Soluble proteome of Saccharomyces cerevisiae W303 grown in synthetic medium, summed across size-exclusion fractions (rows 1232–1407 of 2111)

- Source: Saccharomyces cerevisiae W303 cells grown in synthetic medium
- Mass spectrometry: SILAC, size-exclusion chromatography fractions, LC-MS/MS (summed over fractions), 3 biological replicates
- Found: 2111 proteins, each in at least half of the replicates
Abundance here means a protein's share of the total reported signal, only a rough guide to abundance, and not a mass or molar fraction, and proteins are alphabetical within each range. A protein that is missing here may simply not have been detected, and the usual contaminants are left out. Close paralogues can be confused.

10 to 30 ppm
- ABF1 – ARS-binding factor 1 [P14164]
- ACE2 – Metallothionein expression activator [P21192]
- ACL4 – Assembly chaperone of RPL4 [Q03771]
- ACO2 – Homocitrate dehydratase, mitochondrial [P39533]
- ADI1 – Acireductone dioxygenase [Q03677]
- AIM41 – Altered inheritance of mitochondria protein 41, mitochondrial [Q12032]
- AIM45 – Probable electron transfer flavoprotein subunit alpha, mitochondrial [Q12480]
- ALB1 – Ribosome biogenesis protein ALB1 [P47019]
- APL4 – AP-1 complex subunit gamma-1 [Q12028]
- APM3 – AP-3 complex subunit mu [P38153]
- ARP7 – Actin-related protein 7 [Q12406]
- ATP3 – ATP synthase subunit gamma, mitochondrial [P38077]
- AVL9 – Late secretory pathway protein AVL9 [Q12500]
- BBP1 – Spindle pole component BBP1 [Q12365]
- BET3 – Trafficking protein particle complex subunit BET3 [P36149]
- BNA6 – Nicotinate-nucleotide pyrophosphorylase [carboxylating] [P43619]
- BRE1 – E3 ubiquitin-protein ligase BRE1 [Q07457]
- BZZ1 – Protein BZZ1 [P38822]
- CAF16 – CCR4-associated factor 16 [P43569]
- CBC2 – Nuclear cap-binding protein subunit 2 [Q08920]
- CIR1 – Probable electron transfer flavoprotein subunit beta [P42940]
- CKA1 – Casein kinase II subunit alpha [P15790]
- COA6 – Cytochrome c oxidase assembly factor 6 [Q3E846]
- COG4 – Conserved oligomeric Golgi complex subunit 4 [Q06096]
- COG7 – Conserved oligomeric Golgi complex subunit 7 [P53195]
- COY1 – Protein CASP [P34237]
- CSE1 – Importin alpha re-exporter [P33307]
- DFR1 – Dihydrofolate reductase [P07807]
- DIG1 – Down-regulator of invasive growth 1 [Q03063]
- DIM1 – Dimethyladenosine transferase [P41819]
- DRS2 – Phospholipid-transporting ATPase DRS2 [P39524]
- EFG1 – rRNA-processing protein EFG1 [Q3E705]
- ENT1 – Epsin-1 [Q12518]
- FAP7 – Adenylate kinase isoenzyme 6 homolog FAP7 [Q12055]
- FMP16 – Protein FMP16, mitochondrial [Q12497]
- FMP41 – Oxaloacetate tautomerase FMP41, mitochondrial [P53889]
- FRA1 – Putative Xaa-Pro aminopeptidase FRA1 [Q07825]
- GAL83 – SNF1 protein kinase subunit beta-3 [Q04739]
- GCD14 – tRNA (adenine(58)-N(1))-methyltransferase catalytic subunit TRM61 [P46959]
- GDB1 – Glycogen debranching enzyme [Q06625]
- GIN4 – Serine/threonine-protein kinase GIN4 [Q12263]
- GLC8 – Protein GLC8 [P41818]
- GLO4 – Hydroxyacylglutathione hydrolase, mitochondrial [Q12320]
- GPM2 – Phosphoglycerate mutase 2 [Q12008]
- HCA4 – ATP-dependent RNA helicase HCA4 [P20448]
- HEM1 – 5-aminolevulinate synthase, mitochondrial [P09950]
- HGH1 – Protein HGH1 [P48362]
- HIR2 – Protein HIR2 [P32480]
- HOT13 – Helper of Tim protein 13 [P36078]
- IMP3 – U3 small nucleolar ribonucleoprotein protein IMP3 [P32899]
- IMP4 – U3 small nucleolar ribonucleoprotein protein IMP4 [P53941]
- IRC24 – Benzil reductase ((S)-benzoin forming) IRC24 [P40580]
- ISD11 – Protein ISD11 [Q6Q560]
- ISW1 – ISWI chromatin-remodeling complex ATPase ISW1 [P38144]
- JIP5 – WD repeat-containing protein JIP5 [Q06214]
- JSN1 – Protein JSN1 [P47135]
- KEL1 – Kelch repeat-containing protein 1 [P38853]
- KEX1 – Pheromone-processing carboxypeptidase KEX1 [P09620]
- LAP2 – Leucine aminopeptidase 2 [Q10740]
- LSM5 – LSM complex subunit LSM5 [P40089]
- LTV1 – Protein LTV1 [P34078]
- LYS4 – Homoaconitase, mitochondrial [P49367]
- MAE1 – NAD-dependent malic enzyme, mitochondrial [P36013]
- MCM4 – DNA replication licensing factor MCM4 [P30665]
- MDG1 – Signal transduction protein MDG1 [P53885]
- MDH3 – Malate dehydrogenase, peroxisomal [P32419]
- MDM35 – Mitochondrial distribution and morphology protein 35 [O60200]
- MET14 – Adenylyl-sulfate kinase [Q02196]
- MGM101 – Mitochondrial genome maintenance protein MGM101 [P32787]
- MIX14 – Mitochondrial intermembrane space cysteine motif-containing protein MIX14 [Q04341]
- MLF3 – Protein MLF3 [P32047]
- MNN11 – Probable alpha-1,6-mannosyltransferase MNN11 [P46985]
- MOT2 – General negative regulator of transcription subunit 4 [P34909]
- MRD1 – Multiple RNA-binding domain-containing protein 1 [Q06106]
- MSH6 – DNA mismatch repair protein MSH6 [Q03834]
- MYO1 – Myosin-1 [P08964]
- MYO3 – Myosin-3 [P36006]
- NNT1 – Protein N-terminal and lysine N-methyltransferase EFM7 [Q05874]
- NOB1 – 20S-pre-rRNA D-site endonuclease NOB1 [Q08444]
- NOC3 – Nucleolar complex-associated protein 3 [Q07896]
- NOC4 – Nucleolar complex protein 4 [Q06512]
- NOG2 – Nucleolar GTP-binding protein 2 [P53742]
- NOP16 – Nucleolar protein 16 [P40007]
- NSA2 – Ribosome biogenesis protein NSA2 [P40078]
- NUP1 – Nucleoporin NUP1 [P20676]
- NUP60 – Nucleoporin NUP60 [P39705]
- PAN3 – PAN2-PAN3 deadenylation complex subunit PAN3 [P36102]
- PAN6 – Pantoate--beta-alanine ligase [P40459]
- PBS2 – MAP kinase kinase PBS2 [P08018]
- PDS5 – Sister chromatid cohesion protein PDS5 [Q04264]
- PHO88 – SRP-independent targeting protein 3 [P38264]
- PPN1 – Endopolyphosphatase [Q04119]
- PPZ1/PPZ2 – Serine/threonine-protein phosphatase PP-Z1 [P26570]
- PRM15 – Phosphoribomutase [Q03262]
- PRP19 – Pre-mRNA-processing factor 19 [P32523]
- PRS2 – Ribose-phosphate pyrophosphokinase 2 [P38620]
- PTK2 – Serine/threonine-protein kinase PTK2/STK2 [P47116]
- PTM1 – Membrane protein PTM1 [P32857]
- PYK2 – Pyruvate kinase 2 [P52489]
- RBG2 – Ribosome-interacting GTPase 2 [P53295]
- REH1 – Cytoplasmic 60S subunit biogenesis factor REH1 [Q06709]
- REP1 – Partitioning protein REP1 [P03871]
- REP2 – Partitioning protein REP2 [P03872]
- RFC2 – Replication factor C subunit 2 [P40348]
- RFC5 – Replication factor C subunit 5 [P38251]
- RGR1 – Mediator of RNA polymerase II transcription subunit 14 [P19263]
- RHO1 – GTP-binding protein RHO1 [P06780]
- RPC11 – DNA-directed RNA polymerase III subunit RPC10 [Q04307]
- RPC17 – DNA-directed RNA polymerase III subunit RPC9 [P47076]
- RPC31 – DNA-directed RNA polymerase III subunit RPC7 [P17890]
- RRP3 – ATP-dependent rRNA helicase RRP3 [P38712]
- RRP4 – Exosome complex component RRP4 [P38792]
- RRP42 – Exosome complex component RRP42 [Q12277]
- RRP45 – Exosome complex component RRP45 [Q05636]
- RRP6 – Exosome complex exonuclease RRP6 [Q12149]
- RSC4 – Chromatin structure-remodeling complex subunit RSC4 [Q02206]
- RSC58 – Chromatin structure-remodeling complex protein RSC58 [Q07979]
- RSC6 – Chromatin structure-remodeling complex protein RSC6 [P25632]
- RVS161 – Reduced viability upon starvation protein 161 [P25343]
- RVS167 – Reduced viability upon starvation protein 167 [P39743]
- RXT2 – Transcriptional regulatory protein RXT2 [P38255]
- SCP1 – Transgelin [Q08873]
- SCW4 – Probable family 17 glucosidase SCW4 [P53334]
- SEC2 – Rab guanine nucleotide exchange factor SEC2 [P17065]
- SFH1 – Chromatin structure-remodeling complex subunit SFH1 [Q06168]
- SFH5 – Phosphatidylinositol transfer protein SFH5 [P47008]
- SFT2 – Protein transport protein SFT2 [P38166]
- SIS2 – Phosphopantothenoylcysteine decarboxylase subunit SIS2 [P36024]
- SKI7 – Superkiller protein 7 [Q08491]
- SKI8 – Antiviral protein SKI8 [Q02793]
- SKN1 – Beta-glucan synthesis-associated protein SKN1 [P33336]
- SLK19 – Kinetochore protein SLK19 [Q08581]
- SMC1 – Structural maintenance of chromosomes protein 1 [P32908]
- SMY1 – Kinesin-related protein SMY1 [P32364]
- SNF2 – Transcription regulatory protein SNF2 [P22082]
- SNF7 – Vacuolar-sorting protein SNF7 [P39929]
- SNX3 – Sorting nexin-3 [Q08826]
- SPT4 – Transcription elongation factor SPT4 [P32914]
- SRP40 – Suppressor protein SRP40 [P32583]
- SSO2 – Protein SSO2 [P39926]
- SUR7 – Protein SUR7 [P54003]
- SWD2 – COMPASS component SWD2 [P36104]
- SWI6 – Regulatory protein SWI6 [P09959]
- SYO1 – Synchronized import protein 1 [Q07395]
- TAE1 – Alpha N-terminal protein methyltransferase 1 [P38340]
- TAF10 – SAGA complex/transcription factor TFIID complex subunit TAF10 [Q12030]
- TFA2 – Transcription initiation factor IIE subunit beta [P36145]
- TIF4632 – Eukaryotic initiation factor 4F subunit p130 [P39936]
- TIM10 – Mitochondrial import inner membrane translocase subunit TIM10 [P87108]
- TIM8 – Mitochondrial import inner membrane translocase subunit TIM8 [P57744]
- TMA17 – Translation machinery-associated protein 17 [Q12513]
- TOP1 – DNA topoisomerase 1 [P04786]
- TPK1 – cAMP-dependent protein kinase type 1 [P06244]
- TRM732 – tRNA (32-2'-O)-methyltransferase regulator TRM732 [Q03496]
- TRS33 – Trafficking protein particle complex subunit 33 [Q99394]
- TSA2 – Peroxiredoxin TSA2 [Q04120]
- TWF1 – Twinfilin-1 [P53250]
- UFD1 – Ubiquitin fusion degradation protein 1 [P53044]
- URB2 – Nucleolar pre-ribosomal-associated protein 2 [P47108]
- UTP11 – U3 small nucleolar RNA-associated protein 11 [P34247]
- UTP30 – Ribosome biogenesis protein UTP30 [P36144]
- UTP6 – U3 small nucleolar RNA-associated protein 6 [Q02354]
- YBL036C – Pyridoxal phosphate homeostasis protein [P38197]
- YBL055C – Deoxyribonuclease Tat-D [P34220]
- YBR137W – UPF0303 protein YBR137W [P38276]
- YCR087C-A – UPF0743 protein YCR087C-A [P37263]
- YDR286C – Glutaredoxin-like protein YDR286C [Q05530]
- YGR111W – Uncharacterized protein YGR111W [P53265]
- YHM2 – Citrate/oxoglutarate carrier protein [Q04013]
- YHR097C – Uncharacterized protein YHR097C [P38809]
- YLR413W – Cell membrane protein YLR413W [Q06689]
- YME1 – Mitochondrial inner membrane i-AAA protease supercomplex subunit YME1 [P32795]
- YPT31 – GTP-binding protein YPT31/YPT8 [P38555]
- ZIM17 – Mitochondrial protein import protein ZIM17 [P42844]
- ZRC1 – Vacuolar zinc transporter ZRC1 [P20107]
- ZRT1 – Zinc-regulated transporter 1 [P32804]